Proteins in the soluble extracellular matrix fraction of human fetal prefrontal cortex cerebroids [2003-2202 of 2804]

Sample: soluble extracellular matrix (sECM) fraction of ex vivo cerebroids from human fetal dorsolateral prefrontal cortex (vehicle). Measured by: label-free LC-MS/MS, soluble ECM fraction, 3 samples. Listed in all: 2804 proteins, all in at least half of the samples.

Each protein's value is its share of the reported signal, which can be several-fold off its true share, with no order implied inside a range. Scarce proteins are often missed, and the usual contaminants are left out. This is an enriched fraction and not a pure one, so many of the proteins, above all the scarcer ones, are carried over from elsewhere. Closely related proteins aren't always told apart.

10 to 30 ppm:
gene	accession	name	annotated_in
ABR	A0A1C7CYZ0	Active breakpoint cluster region-related protein	
ACAD9	Q9H845	Complex I assembly factor ACAD9, mitochondrial	mitochondrion
AIMP2	Q13155	Aminoacyl tRNA synthase complex-interacting multifunctional protein 2	cytoplasm and cytosol
ARVCF	O00192	Splicing regulator ARVCF	cell junction and adherens junction
BAIAP2	I3L4C2	Brain-specific angiogenesis inhibitor 1-associated protein 2	
BRD2	A0A0G2JK44	Bromodomain-containing protein 2	
C12orf57	Q99622	Protein C10	cytoplasm
CADM4	Q8NFZ8	Cell adhesion molecule 4	membrane
CAMSAP1	Q5T5Y3	Calmodulin-regulated spectrin-associated protein 1	cytoplasm and cytoskeleton
CAMSAP2	Q08AD1	Calmodulin-regulated spectrin-associated protein 2	cytoplasm and cytoskeleton
CCDC91	Q7Z6B0	Coiled-coil domain-containing protein 91	membrane and Golgi
CETN2	P41208	Centrin-2	cytoplasm and cytoskeleton
CHMP3	Q9Y3E7	Charged multivesicular body protein 3	cytoplasm and cytosol
CRK	P46108	Adapter molecule crk	cytoplasm and cell membrane
CTSB	P07858	Cathepsin B	lysosome and melanosome
DAAM1	Q9Y4D1	Disheveled-associated activator of morphogenesis 1	cytoplasm and cytoskeleton
DHX30	Q7L2E3	ATP-dependent RNA helicase DHX30	cytoplasm and mitochondrion
DMD	P11532	Dystrophin	cell membrane and sarcolemma
EMC1	Q8N766	ER membrane protein complex subunit 1	endoplasmic reticulum
FADS2	O95864	Acyl-CoA 6-desaturase	endoplasmic reticulum
FAM3C	Q92520	Protein FAM3C	secreted and cytoplasmic vesicle
FAT4	Q6V0I7	Protocadherin Fat 4	membrane
FLII	Q13045	Protein flightless-1 homolog	nucleus and cytoplasm
GALNT2	Q10471	Polypeptide N-acetylgalactosaminyltransferase 2	Golgi and secreted
GAPVD1	Q14C86	GTPase-activating protein and VPS9 domain-containing protein 1	membrane and endosome
GBF1	Q92538	Golgi-specific brefeldin A-resistance guanine nucleotide exchange factor 1	Golgi and endoplasmic reticulum
GSTM1	P09488	Glutathione S-transferase Mu 1	cytoplasm
HBE1	P02100	Hemoglobin subunit epsilon	
HDAC6	Q9UBN7	Protein deacetylase HDAC6	cytoplasm and cytoskeleton
IARS2	Q9NSE4	Isoleucine--tRNA ligase, mitochondrial	mitochondrion
IQSEC1	Q6DN90	IQ motif and SEC7 domain-containing protein 1	cytoplasm and nucleus
KPNA2	P52292	Importin subunit alpha-1	cytoplasm and nucleus
KPNA3	O00505	Importin subunit alpha-4	cytoplasm and nucleus
LAS1L	Q9Y4W2	Ribosomal biogenesis protein LAS1L	nucleus and nucleolus
LIPG	Q9Y5X9	Endothelial lipase	secreted
LRRC4B	Q9NT99	Leucine-rich repeat-containing protein 4B	membrane and presynaptic cell membrane
LSM4	V9GZ56	U6 snRNA-associated Sm-like protein LSm4	
LSM8	O95777	U6 snRNA-associated Sm-like protein LSm8	nucleus
MBD1	Q9UIS9	Methyl-CpG-binding domain protein 1	nucleus and chromosome
MCTS1	Q9ULC4	Malignant T-cell-amplified sequence 1	cytoplasm
MMUT	P22033	Methylmalonyl-CoA mutase, mitochondrial	mitochondrion and cytoplasm
MRPS34	C9JJ19	28S ribosomal protein S34, mitochondrial	
NFASC	O94856	Neurofascin	cell membrane and cell junction
NPLOC4	Q8TAT6	Nuclear protein localization protein 4 homolog	cytoplasm and cytosol
NUDT1	P36639	Oxidized purine nucleoside triphosphate hydrolase	cytoplasm and cytosol
PANK4	Q9NVE7	4'-phosphopantetheine phosphatase	cytoplasm
PAXX	Q9BUH6	Protein PAXX	nucleus and chromosome
PDHX	O00330	Pyruvate dehydrogenase protein X component, mitochondrial	mitochondrion
PGM1	P36871	Phosphoglucomutase-1	cytoplasm
PKN1	Q16512	Serine/threonine-protein kinase N1	cytoplasm and nucleus
PLBD2	Q8NHP8	Putative phospholipase B-like 2	lysosome
PLCL2	Q9UPR0	Inactive phospholipase C-like protein 2	cytoplasm
PLD3	Q8IV08	5'-3' exonuclease PLD3	endoplasmic reticulum and lysosome
PPAT	Q06203	Amidophosphoribosyltransferase	
PRKCI	P41743	Protein kinase C iota type	cytoplasm and membrane
PSMA3	P25788	Proteasome subunit alpha type-3	cytoplasm and nucleus
PSPH	P78330	Phosphoserine phosphatase	cytoplasm and cytosol
PTPRD	P23468	Receptor-type tyrosine-protein phosphatase delta	membrane
RAD21	O60216	Double-strand-break repair protein rad21 homolog	nucleus and chromosome
RASA1	P20936	Ras GTPase-activating protein 1	cytoplasm
REEP1	A0A1C7CYY3	Receptor expression-enhancing protein	
RUNDC3A	Q59EK9	RUN domain-containing protein 3A	
SACM1L	Q9NTJ5	Phosphatidylinositol-3-phosphatase SAC1	endoplasmic reticulum and Golgi
SARNP	P82979	SAP domain-containing ribonucleoprotein	nucleus
SENP3	Q9H4L4	Sentrin-specific protease 3	nucleus and nucleolus
SESTD1	Q86VW0	SEC14 domain and spectrin repeat-containing protein 1	
SMC4	Q9NTJ3	Structural maintenance of chromosomes protein 4	nucleus and cytoplasm
SMYD3	Q9H7B4	Histone-lysine N-methyltransferase SMYD3	cytoplasm and nucleus
SNX15	Q9NRS6	Sorting nexin-15	cytoplasm and membrane
SOD1	P00441	Superoxide dismutase [Cu-Zn]	cytoplasm and nucleus
SYNRG	Q9UMZ2	Synergin gamma	cytoplasm and Golgi
SYP	P08247	Synaptophysin	cytoplasmic vesicle and secretory vesicle
TMCO1	Q9UM00	Calcium load-activated calcium channel	endoplasmic reticulum and Golgi
TWF2	Q6IBS0	Twinfilin-2	cytoplasm and cytoskeleton
TXNDC5	Q8NBS9	Thioredoxin domain-containing protein 5	endoplasmic reticulum
XAB2	Q9HCS7	Pre-mRNA-splicing factor SYF1	nucleus
XPO5	Q9HAV4	Exportin-5	nucleus and cytoplasm
ZC3H14	Q6PJT7	Zinc finger CCCH domain-containing protein 14	nucleus and cytoplasm
ZFP62	Q8NB50	Zinc finger protein 62 homolog	nucleus
ZFR	Q96KR1	Zinc finger RNA-binding protein	nucleus and cytoplasm

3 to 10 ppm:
gene_name	accession	protein	annotated_in
AGFG1	P52594	Arf-GAP domain and FG repeat-containing protein 1	nucleus and cytoplasmic vesicle
AK3	Q9UIJ7	GTP:AMP phosphotransferase AK3, mitochondrial	mitochondrion
AKR1C2	P52895	Aldo-keto reductase family 1 member C2	cytoplasm and cytosol
ALDH1B1	P30837	Aldehyde dehydrogenase X, mitochondrial	mitochondrion
AP1S2	A6NH01	AP complex subunit sigma	
APEH	C9JIF9	Acylamino-acid-releasing enzyme	
CACNB3	P54284	Voltage-dependent L-type calcium channel subunit beta-3	cytoplasm
CCDC22	O60826	Coiled-coil domain-containing protein 22	endosome and cytoplasm
CDC42EP4	Q9H3Q1	Cdc42 effector protein 4	endomembrane system and cytoplasm
CELF6	Q96J87	CUGBP Elav-like family member 6	nucleus and cytoplasm
CEND1	Q8N111	Cell cycle exit and neuronal differentiation protein 1	membrane
CEP97	Q8IW35	Centrosomal protein of 97 kDa	cytoplasm and cytoskeleton
CNOT9	Q92600	CCR4-NOT transcription complex subunit 9	nucleus and cytoplasm
CNRIP1	Q96F85	CB1 cannabinoid receptor-interacting protein 1	
COX7A2L	O14548	Cytochrome c oxidase subunit 7A2-like, mitochondrial	mitochondrion
CRABP1	P29762	Cellular retinoic acid-binding protein 1	cytoplasm
CSNK1D	H7BYT1	Casein kinase I isoform delta	
CYTH2	A0A0D9SFG6	Cytohesin-2	
DPY19L1	A0A1B0GW05	Probable C-mannosyltransferase DPY19L1	
DRG2	P55039	Developmentally-regulated GTP-binding protein 2	nucleus and cytoplasm
EIF3K	Q9UBQ5	Eukaryotic translation initiation factor 3 subunit K	nucleus and cytoplasm
EIF3L	B0QY89	Eukaryotic translation initiation factor 3 subunit L	
EIF3M	Q7L2H7	Eukaryotic translation initiation factor 3 subunit M	cytoplasm
ELP3	Q9H9T3	Elongator complex protein 3	cytoplasm and nucleus
ERLIN1	O75477	Erlin-1	endoplasmic reticulum
FAT3	Q8TDW7	Protocadherin Fat 3	membrane
FBLL1	A6NHQ2	RNA 2'-O-methyltransferase FBLL1	nucleus and nucleolus
FLYWCH2	I3L1Y9	FLYWCH family member 2	
GABARAPL2	P60520	Gamma-aminobutyric acid receptor-associated protein-like 2	cytoplasmic vesicle and autophagosome
GALK1	P51570	Galactokinase	
GAR1	Q9NY12	H/ACA ribonucleoprotein complex subunit 1	nucleus and nucleolus
GFUS	Q13630	GDP-L-fucose synthase	
GGCT	O75223	Gamma-glutamylcyclotransferase	
GID8	Q9NWU2	Glucose-induced degradation protein 8 homolog	cytoplasm and nucleus
GLIPR2	Q9H4G4	Golgi-associated plant pathogenesis-related protein 1	Golgi
GNG4	P50150	Guanine nucleotide-binding protein G(I)/G(S)/G(O) subunit gamma-4	cell membrane
GOT1	P17174	Aspartate aminotransferase, cytoplasmic	cytoplasm
GPC1	P35052	Glypican-1	cell membrane and endosome
GSN	P06396	Gelsolin	cytoplasm and cytoskeleton
GSTA4	O15217	Glutathione S-transferase A4	cytoplasm
GTF3C4	Q9UKN8	General transcription factor 3C polypeptide 4	nucleus
GUCY1B1	E9PCN2	Guanylate cyclase 1 soluble subunit beta 1	
HAX1	O00165	HCLS1-associated protein X-1	mitochondrion and endoplasmic reticulum
HDGFL2	Q7Z4V5	Hepatoma-derived growth factor-related protein 2	nucleus and cytoplasm
HDHD2	Q9H0R4	Haloacid dehalogenase-like hydrolase domain-containing protein 2	
HIP1	O00291	Huntingtin-interacting protein 1	cytoplasm and nucleus
HIVEP2	P31629	Transcription factor HIVEP2	nucleus
HSPBP1	Q9NZL4	Hsp70-binding protein 1	
IGSF8	Q969P0	Immunoglobulin superfamily member 8	cell membrane
ITM2B	Q9Y287	Integral membrane protein 2B	Golgi and cell membrane
KDELR1	P24390	ER lumen protein-retaining receptor 1	Golgi and cytoplasmic vesicle
KPNA1	P52294	Importin subunit alpha-5	cytoplasm and nucleus
KYAT3	Q6YP21	Kynurenine--oxoglutarate transaminase 3	
LGALS7	P47929	Galectin-7	cytoplasm and nucleus
LGALSL	Q3ZCW2	Galectin-related protein	
LIG3	P49916	DNA ligase 3	mitochondrion and nucleus
LINGO1	Q96FE5	Leucine-rich repeat and immunoglobulin-like domain-containing nogo receptor-interacting protein 1	cell membrane
LRCH2	Q5VUJ6	Leucine-rich repeat and calponin homology domain-containing protein 2	
LSM14A	Q8ND56	Protein LSM14 homolog A	cytoplasm and p-body
LSM7	Q9UK45	U6 snRNA-associated Sm-like protein LSm7	nucleus
MAD1L1	Q9Y6D9	Mitotic spindle assembly checkpoint protein MAD1	nucleus and chromosome
METAP2	P50579	Methionine aminopeptidase 2	cytoplasm
MPC2	O95563	Mitochondrial pyruvate carrier 2	mitochondrion
MPRIP	Q6WCQ1	Myosin phosphatase Rho-interacting protein	cytoplasm and cytoskeleton
MRPL13	Q9BYD1	Large ribosomal subunit protein uL13m	mitochondrion
MRPL47	Q9HD33	Large ribosomal subunit protein uL29m	mitochondrion
MRPS21	P82921	Small ribosomal subunit protein bS21m	mitochondrion
MTCH1	Q9NZJ7	Mitochondrial carrier homolog 1	mitochondrion
MTX1	Q13505	Metaxin-1	membrane and mitochondrion
MYO5B	Q9ULV0	Unconventional myosin-Vb	cytoplasm
NAA15	Q9BXJ9	N-alpha-acetyltransferase 15, NatA auxiliary subunit	cytoplasm and nucleus
NELFA	A0A0C4DFX9	Negative elongation factor A	
NHERF1	O14745	Na(+)/H(+) exchange regulatory cofactor NHE-RF1	cytoplasm and apical cell membrane
NIBAN2	Q96TA1	Protein Niban 2	cytoplasm and cytosol
NSD2	O96028	Histone-lysine N-methyltransferase NSD2	nucleus and chromosome
NUP85	Q9BW27	Nuclear pore complex protein Nup85	nucleus and nuclear pore complex
OPCML	Q14982	Opioid-binding protein/cell adhesion molecule	cell membrane
PC	P11498	Pyruvate carboxylase, mitochondrial	mitochondrion
PDAP1	Q13442	28 kDa heat- and acid-stable phosphoprotein	
PDCD10	Q9BUL8	Programmed cell death protein 10	cytoplasm and Golgi
PLEC	Q15149	Plectin	cytoplasm and cytoskeleton
PML	P29590	Protein PML	nucleus and nucleoplasm
POLR2E	P19388	DNA-directed RNA polymerases I, II, and III subunit RPABC1	nucleus and nucleolus
PPM1A	P35813	Protein phosphatase 1A	nucleus and cytoplasm
PPP2R5B	Q15173	Serine/threonine-protein phosphatase 2A 56 kDa regulatory subunit beta isoform	cytoplasm
PPP3CB	P16298	Serine/threonine-protein phosphatase 2B catalytic subunit beta isoform	cytoplasm
PPP4C	P60510	Serine/threonine-protein phosphatase 4 catalytic subunit	cytoplasm and nucleus
PREP	P48147	Prolyl endopeptidase	cytoplasm
PRMT1	Q99873	Protein arginine N-methyltransferase 1	nucleus and nucleoplasm
PTGFRN	Q9P2B2	Prostaglandin F2 receptor negative regulator	endoplasmic reticulum and Golgi
PTGR1	Q14914	Prostaglandin reductase 1	cytoplasm
RAB23	Q9ULC3	Ras-related protein Rab-23	cell membrane and cytoplasm
RAB2B	Q8WUD1	Ras-related protein Rab-2B	cell membrane and endoplasmic reticulum
RABGEF1	Q9UJ41	Rab5 GDP/GTP exchange factor	cytoplasm and early endosome
RPS21	P63220	Small ribosomal subunit protein eS21	cytoplasm and cytosol
RSBN1	Q5VWQ0	Lysine-specific demethylase 9	nucleus
SAMHD1	Q9Y3Z3	Deoxynucleoside triphosphate triphosphohydrolase SAMHD1	nucleus and chromosome
SEC11C	Q9BY50	Signal peptidase complex catalytic subunit SEC11C	endoplasmic reticulum
SEL1L	Q9UBV2	Protein sel-1 homolog 1	endoplasmic reticulum
SLAIN2	Q9P270	SLAIN motif-containing protein 2	cytoplasm and cytoskeleton
SLC1A2	P43004	Excitatory amino acid transporter 2	cell membrane
SNAPIN	O95295	SNARE-associated protein Snapin	membrane and cytoplasm
SNRNP40	Q96DI7	U5 small nuclear ribonucleoprotein 40 kDa protein	nucleus
SOWAHC	Q53LP3	Ankyrin repeat domain-containing protein SOWAHC	
SRP54	P61011	Signal recognition particle subunit SRP54	nucleus and cytoplasm
STX1A	Q16623	Syntaxin-1A	cytoplasmic vesicle and secretory vesicle
THY1	E9PNQ8	Thy-1 membrane glycoprotein	
TJP1	G3V1L9	Tight junction protein 1 (Zona occludens 1), isoform CRA_a	
TMX3	Q96JJ7	Protein disulfide-isomerase TMX3	endoplasmic reticulum
TNC	P24821	Tenascin	secreted and extracellular space
TOM1L2	Q6ZVM7	TOM1-like protein 2	
TOR1AIP1	J3KN66	Torsin-1A-interacting protein 1	
TPPP	O94811	Tubulin polymerization-promoting protein	Golgi and cytoplasm
TRNT1	Q96Q11	CCA tRNA nucleotidyltransferase 1, mitochondrial	mitochondrion and cytoplasm
TSNAX	Q99598	Translin-associated protein X	cytoplasm and perinuclear region
TUBGCP2	Q9BSJ2	Gamma-tubulin complex component 2	cytoplasm and cytoskeleton
USP11	P51784	Ubiquitin carboxyl-terminal hydrolase 11	nucleus and cytoplasm
VAT1L	Q9HCJ6	Synaptic vesicle membrane protein VAT-1 homolog-like	
ZC3H15	Q8WU90	Zinc finger CCCH domain-containing protein 15	cytoplasm and nucleus
ZMPSTE24	O75844	CAAX prenyl protease 1 homolog	endoplasmic reticulum and nucleus